Proteome of untreated human HepG2 liver cancer cells (rows 1–465 of 5589)

HepG2 is a human cell line derived from a hepatoblastoma and is widely used as a model of hepatocytes. These are untreated cells serving as the control in a study of a red seaweed (Hypnea musciformis) extract. Whole-cell lysates were digested and measured by data-independent label-free mass spectrometry.

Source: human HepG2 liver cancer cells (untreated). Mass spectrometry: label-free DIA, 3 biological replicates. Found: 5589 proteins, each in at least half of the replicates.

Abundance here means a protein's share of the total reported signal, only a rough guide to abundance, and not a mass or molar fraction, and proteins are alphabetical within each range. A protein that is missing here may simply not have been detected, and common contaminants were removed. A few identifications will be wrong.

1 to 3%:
Symbol,Accession,Protein
ACTB/ACTG1,P60709,"Actin, cytoplasmic 1"
GAPDH,P04406,Glyceraldehyde-3-phosphate dehydrogenase
H4C1,P62805,Histone H4
HSPD1,P10809,"60 kDa heat shock protein, mitochondrial"

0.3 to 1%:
Symbol,Protein id,Protein name
AKR1C2/AKR1C1,P52895,Aldo-keto reductase family 1 member C2
AKR1D1,P51857,Aldo-keto reductase family 1 member D1
BSG,P35613,Basigin
CALR,P27797,Calreticulin
DHRS2,Q13268,"Dehydrogenase/reductase SDR family member 2, mitochondrial"
EEF1A1,P68104,Elongation factor 1-alpha 1
ENO1,P06733,Alpha-enolase
GLUD1,P00367,"Glutamate dehydrogenase 1, mitochondrial"
H1-4/H1-3/H1-2,P10412,Histone H1.4
H2AX,P16104,Histone H2AX
H2BC12/H2BC5/H2BC4/…,O60814,Histone H2B type 1-K
H2BC26,Q8N257,Histone H2B type 3-B
H3-3A,P84243,Histone H3.3
HNRNPA2B1,P22626,Heterogeneous nuclear ribonucleoproteins A2/B1
HNRNPH1,P31943,Heterogeneous nuclear ribonucleoprotein H
HSP90AB1,P08238,Heat shock protein HSP 90-beta
HSPA5,P11021,Endoplasmic reticulum chaperone BiP
HSPE1,P61604,"10 kDa heat shock protein, mitochondrial"
KRT18,P05783,"Keratin, type I cytoskeletal 18"
KRT8,P05787,"Keratin, type II cytoskeletal 8"
NCL,P19338,Nucleolin
P4HB,P07237,Protein disulfide-isomerase
PDIA3,P30101,Protein disulfide-isomerase A3
PDIA6,Q15084,Protein disulfide-isomerase A6
PKM,P14618,Pyruvate kinase PKM
PPIA,P62937,Peptidyl-prolyl cis-trans isomerase A
PPIB,P23284,Peptidyl-prolyl cis-trans isomerase B
RPL18,Q07020,Large ribosomal subunit protein eL18
RPS3,P23396,Small ribosomal subunit protein uS3
RPS8,P62241,Small ribosomal subunit protein eS8
TRAP1,Q12931,"Heat shock protein 75 kDa, mitochondrial"
TUBA1C,Q9BQE3,Tubulin alpha-1C chain
TUBA4A/TUBA1C,P68366,Tubulin alpha-4A chain
TUBB4A/TUBB/TUBB4B/…,P04350,Tubulin beta-4A chain

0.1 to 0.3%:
Symbol,Protein id,Protein
ACADSB,P45954,"Short/branched chain specific acyl-CoA dehydrogenase, mitochondrial"
ACTG2/ACTA1,P63267,"Actin, gamma-enteric smooth muscle"
ACTN4,O43707,Alpha-actinin-4
ADH5,P11766,Alcohol dehydrogenase class-3
ALDH1A1,P00352,Aldehyde dehydrogenase 1A1
ALDH1B1,P30837,"Aldehyde dehydrogenase X, mitochondrial"
ALDH4A1,P30038,"Delta-1-pyrroline-5-carboxylate dehydrogenase, mitochondrial"
ALDOA,P04075,Fructose-bisphosphate aldolase A
ATP1A1,P05023,Sodium/potassium-transporting ATPase subunit alpha-1
ATP1B1,P05026,Sodium/potassium-transporting ATPase subunit beta-1
ATP5F1A,P25705,"ATP synthase F(1) complex subunit alpha, mitochondrial"
ATP5F1B,P06576,"ATP synthase F(1) complex subunit beta, mitochondrial"
C1QBP,Q07021,"Complement component 1 Q subcomponent-binding protein, mitochondrial"
CANX,P27824,Calnexin
CES1,P23141,Liver carboxylesterase 1
CLTC,Q00610,Clathrin heavy chain 1
CLTCL1/CLTC,P53675,Clathrin heavy chain 2
CS,O75390,"Citrate synthase, mitochondrial"
CTSB,P07858,Cathepsin B
CYB5R3,P00387,NADH-cytochrome b5 reductase 3
CYCS,P99998,Cytochrome c
DCXR,Q7Z4W1,L-xylulose reductase
ECH1,Q13011,"Delta(3,5)-Delta(2,4)-dienoyl-CoA isomerase, mitochondrial"
EEF1G,P26641,Elongation factor 1-gamma
EEF2,P13639,Elongation factor 2
FASN,P49327,Fatty acid synthase
FDFT1,P37268,Squalene synthase
FDXR,P22570,"NADPH:adrenodoxin oxidoreductase, mitochondrial"
GLS2,Q9UI32,"Glutaminase liver isoform, mitochondrial"
GPC3,P51654,Glypican-3
H1-0,P07305,Histone H1.0
H2AC4/H2AC7/H2AC18/…,P04908,Histone H2A type 1-B/E
H3-7,Q5TEC6,Histone H3-7
HADHA,P40939,"Trifunctional enzyme subunit alpha, mitochondrial"
HADHB,P55084,"Trifunctional enzyme subunit beta, mitochondrial"
HIGD1A,Q9Y241,"HIG1 domain family member 1A, mitochondrial"
HNRNPA3,P51991,Heterogeneous nuclear ribonucleoprotein A3
HNRNPAB,Q99729,Heterogeneous nuclear ribonucleoprotein A/B
HNRNPC,P07910,Heterogeneous nuclear ribonucleoproteins C1/C2
HNRNPD,Q14103,Heterogeneous nuclear ribonucleoprotein D0
HNRNPK,P61978,Heterogeneous nuclear ribonucleoprotein K
HNRNPU,Q00839,Heterogeneous nuclear ribonucleoprotein U
HSP90AA1,P07900,Heat shock protein HSP 90-alpha
HSP90B1,P14625,Endoplasmin
HSPA8,P11142,Heat shock cognate 71 kDa protein
HSPA9,P38646,"Stress-70 protein, mitochondrial"
IDH1,O75874,Isocitrate dehydrogenase [NADP] cytoplasmic
ILF3,Q12906,Interleukin enhancer-binding factor 3
IMMT,Q16891,MICOS complex subunit MIC60
KRT19,P08727,"Keratin, type I cytoskeletal 19"
LDHA,P00338,L-lactate dehydrogenase A chain
LMNA,P02545,Prelamin-A/C
LRPPRC,P42704,"Leucine-rich PPR motif-containing protein, mitochondrial"
MDH2,P40926,"Malate dehydrogenase, mitochondrial"
MGST1,P10620,Microsomal glutathione S-transferase 1
MGST2,Q99735,Microsomal glutathione S-transferase 2
NME1/NME2,P15531,Nucleoside diphosphate kinase A
NONO,Q15233,Non-POU domain-containing octamer-binding protein
NOP58,Q9Y2X3,Nucleolar protein 58
NPM1,P06748,Nucleophosmin
NQO1,P15559,NAD(P)H dehydrogenase [quinone] 1
PDIA4,P13667,Protein disulfide-isomerase A4
PEBP1,P30086,Phosphatidylethanolamine-binding protein 1
PFN1,P07737,Profilin-1
PHB1,P35232,Prohibitin 1
PHB2,Q99623,Prohibitin-2
POR,P16435,NADPH--cytochrome P450 reductase
PRDX1,Q06830,Peroxiredoxin-1
PRDX5,P30044,"Peroxiredoxin-5, mitochondrial"
PRDX6,P30041,Peroxiredoxin-6
PRKCSH,P14314,Glucosidase 2 subunit beta
PTGES3,Q15185,Prostaglandin E synthase 3
RAB7A,P51149,Ras-related protein Rab-7a
RACK1,P63244,Small ribosomal subunit protein RACK1
RPL12,P30050,Large ribosomal subunit protein uL11
RPL13,P26373,Large ribosomal subunit protein eL13
RPL13A,P40429,Large ribosomal subunit protein uL13
RPL18A,Q02543,Large ribosomal subunit protein eL20
RPL23,P62829,Large ribosomal subunit protein uL14
RPL28,P46779,Large ribosomal subunit protein eL28
RPL29,P47914,Large ribosomal subunit protein eL29
RPL30,P62888,Large ribosomal subunit protein eL30
RPL32,P62910,Large ribosomal subunit protein eL32
RPL4,P36578,Large ribosomal subunit protein uL4
RPL7A,P62424,Large ribosomal subunit protein eL8
RPN1,P04843,Dolichyl-diphosphooligosaccharide--protein glycosyltransferase subunit 1
RPN2,P04844,Dolichyl-diphosphooligosaccharide--protein glycosyltransferase subunit 2
RPS14,P62263,Small ribosomal subunit protein uS11
RPS18,P62269,Small ribosomal subunit protein uS13
RPS27A,P62979,Ubiquitin-ribosomal protein eS31 fusion protein
RPS28,P62857,Small ribosomal subunit protein eS28
RPS6,P62753,Small ribosomal subunit protein eS6
RRBP1,Q9P2E9,Ribosome-binding protein 1
RSL1D1,O76021,Ribosomal L1 domain-containing protein 1
SCD,O00767,Stearoyl-CoA desaturase
SFPQ,P23246,"Splicing factor, proline- and glutamine-rich"
SLC16A3,O15427,Monocarboxylate transporter 4
SLC25A3,Q00325,Solute carrier family 25 member 3
SLC25A5/SLC25A4/SLC25A6,P05141,ADP/ATP translocase 2
SLC3A2,P08195,Amino acid transporter heavy chain SLC3A2
SLC7A5,Q01650,Large neutral amino acids transporter small subunit 1
SOD2,P04179,"Superoxide dismutase [Mn], mitochondrial"
SRSF7,Q16629,Serine/arginine-rich splicing factor 7
SSR4,P51571,Translocon-associated protein subunit delta
TPI1,P60174,Triosephosphate isomerase
TUBAL3/TUBA4A/TUBA1C,A6NHL2,Tubulin alpha chain-like 3
TUBB,P07437,Tubulin beta chain
TUFM,P49411,"Elongation factor Tu, mitochondrial"
TXNDC5,Q8NBS9,Thioredoxin domain-containing protein 5
UGDH,O60701,UDP-glucose 6-dehydrogenase
VAT1,Q99536,Synaptic vesicle membrane protein VAT-1 homolog
VCP,P55072,Transitional endoplasmic reticulum ATPase
VDAC1,P21796,Non-selective voltage-gated ion channel VDAC1
XRCC5,P13010,X-ray repair cross-complementing protein 5
XRCC6,P12956,X-ray repair cross-complementing protein 6
YBX1,P67809,Y-box-binding protein 1

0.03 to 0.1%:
Gene name,Accession,Protein name
ABAT,P80404,"4-aminobutyrate aminotransferase, mitochondrial"
ABCB6,Q9NP58,ATP-binding cassette sub-family B member 6
ABCD3,P28288,ATP-binding cassette sub-family D member 3
ACAA2,P42765,"3-ketoacyl-CoA thiolase, mitochondrial"
ACADM,P11310,"Medium-chain specific acyl-CoA dehydrogenase, mitochondrial"
ACAT1,P24752,"Acetyl-CoA acetyltransferase, mitochondrial"
ACAT2,Q9BWD1,"Acetyl-CoA acetyltransferase, cytosolic"
ACLY,P53396,ATP-citrate synthase
ACOT2/ACOT1,P49753,"Acyl-coenzyme A thioesterase 2, mitochondrial"
ACSL3,O95573,Fatty acid CoA ligase Acsl3
ACSS3,Q9H6R3,"Acyl-CoA synthetase short-chain family member 3, mitochondrial"
ACTR3,P61158,Actin-related protein 3
AHCY,P23526,Adenosylhomocysteinase
AHNAK,Q09666,Neuroblast differentiation-associated protein AHNAK
AIFM1,O95831,"Apoptosis-inducing factor 1, mitochondrial"
AIMP1,Q12904,Aminoacyl tRNA synthase complex-interacting multifunctional protein 1
AKR1C1,Q04828,Aldo-keto reductase family 1 member C1
AKR1C3,P42330,Aldo-keto reductase family 1 member C3
ALDH18A1,P54886,Delta-1-pyrroline-5-carboxylate synthase
ALDH2,P05091,"Aldehyde dehydrogenase, mitochondrial"
ALDH7A1,P49419,Alpha-aminoadipic semialdehyde dehydrogenase
ALYREF,Q86V81,THO complex subunit 4
ANPEP,P15144,Aminopeptidase N
ANXA4,P09525,Annexin A4
ANXA5,P08758,Annexin A5
APEX1,P27695,DNA repair nuclease/redox regulator APEX1
APMAP,Q9HDC9,Adipocyte plasma membrane-associated protein
APOE,P02649,Apolipoprotein E
ARF3/ARF1,P61204,ADP-ribosylation factor 3
ARF4,P18085,ADP-ribosylation factor 4
ARHGDIA,P52565,Rho GDP-dissociation inhibitor 1
ASAH1,Q13510,Acid ceramidase
ASGR1,P07306,Asialoglycoprotein receptor 1
ATIC,P31939,Bifunctional purine biosynthesis protein ATIC
ATP1B3,P54709,Sodium/potassium-transporting ATPase subunit beta-3
ATP2A2,P16615,Sarcoplasmic/endoplasmic reticulum calcium ATPase 2
ATP5F1C,P36542,"ATP synthase F(1) complex subunit gamma, mitochondrial"
ATP5MG,O75964,"ATP synthase F(0) complex subunit g, mitochondrial"
ATP5PB,P24539,"ATP synthase peripheral stalk subunit b, mitochondrial"
ATP5PO,P48047,"ATP synthase peripheral stalk subunit OSCP, mitochondrial"
CACYBP,Q9HB71,Calcyclin-binding protein
CAPZA1,P52907,F-actin-capping protein subunit alpha-1
CAPZB,P47756,F-actin-capping protein subunit beta
CAT,P04040,Catalase
CCT2,P78371,T-complex protein 1 subunit beta
CCT3,P49368,T-complex protein 1 subunit gamma
CCT4,P50991,T-complex protein 1 subunit delta
CCT7,Q99832,T-complex protein 1 subunit eta
CCT8,P50990,T-complex protein 1 subunit theta
CDC42,P60953,Cell division control protein 42 homolog
CEBPZ,Q03701,CCAAT/enhancer-binding protein zeta
CFL1,P23528,Cofilin-1
CKAP4,Q07065,Cytoskeleton-associated protein 4
CLIC1,O00299,Chloride intracellular channel protein 1
CLPB,Q9H078,Mitochondrial disaggregase
CNP,P09543,"2',3'-cyclic-nucleotide 3'-phosphodiesterase"
CORO1C,Q9ULV4,Coronin-1C
COX4I1,P13073,"Cytochrome c oxidase subunit 4 isoform 1, mitochondrial"
CSTB,P04080,Cystatin-B
CTNNB1,P35222,Catenin beta-1
CTSD,P07339,Cathepsin D
CYB5B,O43169,Cytochrome b5 type B
DDX21,Q9NR30,Nucleolar RNA helicase 2
DDX39A/DDX39B,O00148,ATP-dependent RNA helicase DDX39A
DDX39B,Q13838,Spliceosome RNA helicase DDX39B
DDX5,P17844,Probable ATP-dependent RNA helicase DDX5
DHCR24,Q15392,Delta(24)-sterol reductase
DHX15,O43143,ATP-dependent RNA helicase DHX15
DHX9,Q08211,ATP-dependent RNA helicase A
DLST,P36957,"Dihydrolipoyllysine-residue succinyltransferase component of 2-oxoglutarate dehydrogenase complex, mitochondrial"
DPP4,P27487,Dipeptidyl peptidase 4
DPYSL2,Q16555,Dihydropyrimidinase-related protein 2
EBP,Q15125,"3-beta-hydroxysteroid-Delta(8),Delta(7)-isomerase"
ECHS1,P30084,"Enoyl-CoA hydratase, mitochondrial"
EEF1B2,P24534,Elongation factor 1-beta
EEF1D,P29692,Elongation factor 1-delta
EIF2S2,P20042,Eukaryotic translation initiation factor 2 subunit 2
EIF3B,P55884,Eukaryotic translation initiation factor 3 subunit B
EIF4A1,P60842,Eukaryotic initiation factor 4A-I
EIF4A3,P38919,Eukaryotic initiation factor 4A-III
EIF4E,P06730,Eukaryotic translation initiation factor 4E
EIF5A,P63241,Eukaryotic translation initiation factor 5A-1
EIF6,P56537,Eukaryotic translation initiation factor 6
EML4,Q9HC35,Echinoderm microtubule-associated protein-like 4
ENSEMBL:ENSBTAP00000034412,ENSEMBL:ENSBTAP00000034412,
EPHX1,P07099,Epoxide hydrolase 1
EPRS1,P07814,Bifunctional glutamate/proline--tRNA ligase
ERLIN1,O75477,Erlin-1
ERO1A,Q96HE7,ERO1-like protein alpha
ETFA,P13804,"Electron transfer flavoprotein subunit alpha, mitochondrial"
F11R,Q9Y624,Junctional adhesion molecule A
FAM162A,Q96A26,Protein FAM162A
FBL,P22087,rRNA 2'-O-methyltransferase fibrillarin
FBXO2,Q9UK22,F-box only protein 2
FKBP1A,P62942,Peptidyl-prolyl cis-trans isomerase FKBP1A
FLNB,O75369,Filamin-B
FN1,P02751,Fibronectin
FUS,P35637,RNA-binding protein FUS
G6PD,P11413,Glucose-6-phosphate 1-dehydrogenase
GAA,P10253,Lysosomal alpha-glucosidase
GANAB,Q14697,Neutral alpha-glucosidase AB
GDI2,P50395,Rab GDP dissociation inhibitor beta
GLS,O94925,"Glutaminase kidney isoform, mitochondrial"
GOT2,P00505,"Aspartate aminotransferase, mitochondrial"
GPI,P06744,Glucose-6-phosphate isomerase
GSTK1,Q9Y2Q3,Glutathione S-transferase kappa 1
GSTO1,P78417,Glutathione S-transferase omega-1
H1-5,P16401,Histone H1.5
H2AZ1/H2AZ2,P0C0S5,Histone H2A.Z
HDLBP,Q00341,Vigilin
HLA-C,P10321,"HLA class I histocompatibility antigen, C alpha chain"
HM13,Q8TCT9,Signal peptide peptidase
HMGA1,P17096,High mobility group protein HMG-I/HMG-Y
HMGB1,P09429,High mobility group protein B1
HMGB2,P26583,High mobility group protein B2
HMGN1,P05114,Non-histone chromosomal protein HMG-14
HNRNPA0,Q13151,Heterogeneous nuclear ribonucleoprotein A0
HNRNPA1,P09651,Heterogeneous nuclear ribonucleoprotein A1
HNRNPF,P52597,Heterogeneous nuclear ribonucleoprotein F
HNRNPL,P14866,Heterogeneous nuclear ribonucleoprotein L
HNRNPM,P52272,Heterogeneous nuclear ribonucleoprotein M
HNRNPR,O43390,Heterogeneous nuclear ribonucleoprotein R
HNRNPUL2,Q1KMD3,Heterogeneous nuclear ribonucleoprotein U-like protein 2
HSD17B10,Q99714,3-hydroxyacyl-CoA dehydrogenase type-2
HSD17B11,Q8NBQ5,Estradiol 17-beta-dehydrogenase 11
HSD17B12,Q53GQ0,Very-long-chain 3-oxoacyl-CoA reductase
HSD17B4,P51659,Peroxisomal multifunctional enzyme type 2
HSDL2,Q6YN16,Hydroxysteroid dehydrogenase-like protein 2
HSPA1A/HSPA1B,P0DMV8,Heat shock 70 kDa protein 1A
HSPA1L,P34931,Heat shock 70 kDa protein 1-like
HYOU1,Q9Y4L1,Hypoxia up-regulated protein 1
IDH2,P48735,"Isocitrate dehydrogenase [NADP], mitochondrial"
Igf2bp1,Q8CGX0,Insulin-like growth factor 2 mRNA-binding protein 1
IGF2R,P11717,Cation-independent mannose-6-phosphate receptor
ILF2,Q12905,Interleukin enhancer-binding factor 2
ISOC2,Q96AB3,Isochorismatase domain-containing protein 2
ITGB1,P05556,Integrin beta-1
KIFC1,Q9BW19,Kinesin-like protein KIFC1
KPNB1,Q14974,Importin subunit beta-1
LAMP1,P11279,Lysosome-associated membrane glycoprotein 1
LDHB,P07195,L-lactate dehydrogenase B chain
LMAN1,P49257,Protein ERGIC-53
LMNB1,P20700,Lamin-B1
LMNB2,Q03252,Lamin-B2
LRPAP1,P30533,Alpha-2-macroglobulin receptor-associated protein
LRRC59,Q96AG4,Leucine-rich repeat-containing protein 59
LYZ,P61626,Lysozyme C
MACROH2A1,O75367,Core histone macro-H2A.1
MATR3,P43243,Matrin-3
MDH1,P40925,"Malate dehydrogenase, cytoplasmic"
MFSD9,Q8NBP5,Major facilitator superfamily domain-containing protein 9
MIF,P14174,Macrophage migration inhibitory factor
MTCH2,Q9Y6C9,Mitochondrial carrier homolog 2
MTTP,P55157,Microsomal triglyceride transfer protein large subunit
MYH10,P35580,Myosin-10
MYH9,P35579,Myosin-9
NACA,E9PAV3,"Nascent polypeptide-associated complex subunit alpha, muscle-specific form"
NARS1,O43776,"Asparagine--tRNA ligase, cytoplasmic"
NDUFB10,O96000,NADH dehydrogenase [ubiquinone] 1 beta subcomplex subunit 10
NEU1,Q99519,Sialidase-1
NIPSNAP1,Q9BPW8,Protein NipSnap homolog 1
NME2P1/NME2,O60361,Putative nucleoside diphosphate kinase
NOP56,O00567,Nucleolar protein 56
NUP93,Q8N1F7,Nuclear pore complex protein Nup93
PAICS,P22234,Bifunctional phosphoribosylaminoimidazole carboxylase/phosphoribosylaminoimidazole succinocarboxamide synthetase
PARP1,P09874,Poly [ADP-ribose] polymerase 1
PC,P11498,"Pyruvate carboxylase, mitochondrial"
PCBP1,Q15365,Poly(rC)-binding protein 1
PCBP2,Q15366,Poly(rC)-binding protein 2
PCK2,Q16822,"Phosphoenolpyruvate carboxykinase [GTP], mitochondrial"
PCNA,P12004,Proliferating cell nuclear antigen
PCYOX1,Q9UHG3,Prenylcysteine oxidase 1
PDLIM1,O00151,PDZ and LIM domain protein 1
PGAM1,P18669,Phosphoglycerate mutase 1
PGD,P52209,"6-phosphogluconate dehydrogenase, decarboxylating"
PGK1,P00558,Phosphoglycerate kinase 1
PHGDH,O43175,D-3-phosphoglycerate dehydrogenase
PLIN2,Q99541,Perilipin-2
PPIF,P30405,"Peptidyl-prolyl cis-trans isomerase F, mitochondrial"
PPP6R2,O75170,Serine/threonine-protein phosphatase 6 regulatory subunit 2
PRDX2,P32119,Peroxiredoxin-2
PRDX3,P30048,"Thioredoxin-dependent peroxide reductase, mitochondrial"
PRPF19,Q9UMS4,Pre-mRNA-processing factor 19
PRPF8,Q6P2Q9,Pre-mRNA-processing-splicing factor 8
PSAT1,Q9Y617,Phosphoserine aminotransferase
PSMA1,P25786,Proteasome subunit alpha type-1
PSMA6,P60900,Proteasome subunit alpha type-6
PSMC1,P62191,26S proteasome regulatory subunit 4
PTBP1,P26599,Polypyrimidine tract-binding protein 1
PUF60,Q9UHX1,Poly(U)-binding-splicing factor PUF60
PYCR1,P32322,"Pyrroline-5-carboxylate reductase 1, mitochondrial"
QPRT,Q15274,Nicotinate-nucleotide pyrophosphorylase [carboxylating]
RAB5C,P51148,Ras-related protein Rab-5C
RAB6A,P20340,Ras-related protein Rab-6A
RALY,Q9UKM9,RNA-binding protein Raly
RAN,P62826,GTP-binding nuclear protein Ran
RBM39,Q14498,RNA-binding protein 39
RBMX/RBMXL1,P38159,"RNA-binding motif protein, X chromosome"
ROMO1,P60602,Reactive oxygen species modulator 1
RPL10,P27635,Large ribosomal subunit protein uL16
RPL10A,P62906,Large ribosomal subunit protein uL1
RPL11,P62913,Large ribosomal subunit protein uL5
RPL14,P50914,Large ribosomal subunit protein eL14
RPL15,P61313,Large ribosomal subunit protein eL15
RPL17,P18621,Large ribosomal subunit protein uL22
RPL19,P84098,Large ribosomal subunit protein eL19
RPL21,P46778,Large ribosomal subunit protein eL21
RPL26/RPL26L1,P61254,Large ribosomal subunit protein uL24
RPL27,P61353,Large ribosomal subunit protein eL27
RPL27A,P46776,Large ribosomal subunit protein uL15
RPL3,P39023,Large ribosomal subunit protein uL3
RPL34,P49207,Large ribosomal subunit protein eL34
RPL35,P42766,Large ribosomal subunit protein uL29
RPL36A,P83881,Large ribosomal subunit protein eL42
RPL5,P46777,Large ribosomal subunit protein uL18
RPL6,Q02878,Large ribosomal subunit protein eL6
RPL7,P18124,Large ribosomal subunit protein uL30
RPL8,P62917,Large ribosomal subunit protein uL2
RPLP0,P05388,Large ribosomal subunit protein uL10
RPS10,P46783,Small ribosomal subunit protein eS10
RPS11,P62280,Small ribosomal subunit protein uS17
RPS12,P25398,Small ribosomal subunit protein eS12
RPS13,P62277,Small ribosomal subunit protein uS15
RPS15,P62841,Small ribosomal subunit protein uS19
RPS15A,P62244,Small ribosomal subunit protein uS8
RPS16,P62249,Small ribosomal subunit protein uS9
RPS17,P08708,Small ribosomal subunit protein eS17
RPS19,P39019,Small ribosomal subunit protein eS19
RPS2,P15880,Small ribosomal subunit protein uS5
RPS20,P60866,Small ribosomal subunit protein uS10
RPS21,P63220,Small ribosomal subunit protein eS21
RPS23,P62266,Small ribosomal subunit protein uS12
RPS25,P62851,Small ribosomal subunit protein eS25
RPS26,P62854,Small ribosomal subunit protein eS26
RPS3A,P61247,Small ribosomal subunit protein eS1
RPS4X,P62701,"Small ribosomal subunit protein eS4, X isoform"
RPS4Y1/RPS4X,P22090,"Small ribosomal subunit protein eS4, Y isoform 1"
RPS5,P46782,Small ribosomal subunit protein uS7
RPS7,P62081,Small ribosomal subunit protein eS7
RPS9,P46781,Small ribosomal subunit protein uS4
RPSA,P08865,Small ribosomal subunit protein uS2
RTN4,Q9NQC3,Reticulon-4
SDHA,P31040,"Succinate dehydrogenase [ubiquinone] flavoprotein subunit, mitochondrial"
SEC22B,O75396,Vesicle-trafficking protein SEC22b
SEC23A,Q15436,Protein transport protein Sec23A
SEC31A,O94979,Protein transport protein Sec31A
SEC61A1,P61619,Protein transport protein Sec61 subunit alpha isoform 1
SEC61B,P60468,Protein transport protein Sec61 subunit beta
SERBP1,Q8NC51,SERPINE1 mRNA-binding protein 1
SERPINH1,P50454,Serpin H1
SET,Q01105,Protein SET
SF3B1,O75533,Splicing factor 3B subunit 1
SF3B2,Q13435,Splicing factor 3B subunit 2
SF3B3,Q15393,Splicing factor 3B subunit 3
SFXN1,Q9H9B4,Sideroflexin-1
SHMT2,P34897,"Serine hydroxymethyltransferase, mitochondrial"
SLC25A1,P53007,"Tricarboxylate transport protein, mitochondrial"
SLC25A13,Q9UJS0,"Electrogenic aspartate/glutamate antiporter SLC25A13, mitochondrial"
SLC31A1,O15431,High affinity copper uptake protein 1
SLC38A2,Q96QD8,Sodium-coupled neutral amino acid symporter 2
SND1,Q7KZF4,Staphylococcal nuclease domain-containing protein 1
SNRNP70,P08621,U1 small nuclear ribonucleoprotein 70 kDa
SNRPB,P14678,Small nuclear ribonucleoprotein-associated proteins B and B'
SNRPD2,P62316,Small nuclear ribonucleoprotein Sm D2
SNRPD3,P62318,Small nuclear ribonucleoprotein Sm D3
SNRPGP15/SNRPG,A8MWD9,Putative small nuclear ribonucleoprotein G-like protein 15
SNU13,P55769,NHP2-like protein 1
SORD,Q00796,Sorbitol dehydrogenase
SPTAN1,Q13813,"Spectrin alpha chain, non-erythrocytic 1"
SPTBN1,Q01082,"Spectrin beta chain, non-erythrocytic 1"
SQSTM1,Q13501,Sequestosome-1
SRP14,P37108,Signal recognition particle 14 kDa protein
SRP9,P49458,Signal recognition particle 9 kDa protein
SRSF1,Q07955,Serine/arginine-rich splicing factor 1
SRSF2,Q01130,Serine/arginine-rich splicing factor 2
SRSF3,P84103,Serine/arginine-rich splicing factor 3
SSB,P05455,Lupus La protein
SSR1,P43307,Translocon-associated protein subunit alpha
STAT1,P42224,Signal transducer and activator of transcription 1-alpha/beta
STIP1,P31948,Stress-induced-phosphoprotein 1
STOM,P27105,Stomatin
STT3A,P46977,Dolichyl-diphosphooligosaccharide--protein glycosyltransferase subunit STT3A
STT3B,Q8TCJ2,Dolichyl-diphosphooligosaccharide--protein glycosyltransferase subunit STT3B
SUB1,P53999,Activated RNA polymerase II transcriptional coactivator p15
SULT2A1,Q06520,Sulfotransferase 2A1
SUPT16H,Q9Y5B9,FACT complex subunit SPT16
SURF4,O15260,Surfeit locus protein 4
SYNCRIP,O60506,Heterogeneous nuclear ribonucleoprotein Q
TCP1,P17987,T-complex protein 1 subunit alpha
TFRC,P02786,Transferrin receptor protein 1
TKT,P29401,Transketolase
TMED2,Q15363,Transmembrane emp24 domain-containing protein 2
TOP1,P11387,DNA topoisomerase 1
TRA2B,P62995,Transformer-2 protein homolog beta
TRIM28,Q13263,Transcription intermediary factor 1-beta
TUBB4B,P68371,Tubulin beta-4B chain
TUBB6,Q9BUF5,Tubulin beta-6 chain
TXN,P10599,Thioredoxin
UBA1,P22314,Ubiquitin-like modifier-activating enzyme 1
UBE2L3,P68036,Ubiquitin-conjugating enzyme E2 L3
UQCRC1,P31930,"Cytochrome b-c1 complex subunit 1, mitochondrial"
UQCRC2,P22695,"Cytochrome b-c1 complex subunit 2, mitochondrial"
USP7,Q93009,Ubiquitin carboxyl-terminal hydrolase 7
VAPA,Q9P0L0,Vesicle-associated membrane protein-associated protein A
VDAC2,P45880,Non-selective voltage-gated ion channel VDAC2
VDAC3,Q9Y277,Non-selective voltage-gated ion channel VDAC3
VIL1,P09327,Villin-1
VKORC1,Q9BQB6,Vitamin K epoxide reductase complex subunit 1
WDR43,Q15061,WD repeat-containing protein 43
YWHAB,P31946,14-3-3 protein beta/alpha
YWHAZ,P63103,14-3-3 protein zeta/delta

Alongside glycolytic enzymes, histones and cytoskeletal proteins, the top includes liver-type enzymes such as AKR1D1 from bile acid synthesis, AKR1C1/2, GLUD1 and DHRS2. Endoplasmic reticulum folding machinery (calreticulin, BiP, several protein disulfide isomerases and endoplasmin) is prominent, fitting a line that secretes large amounts of plasma proteins.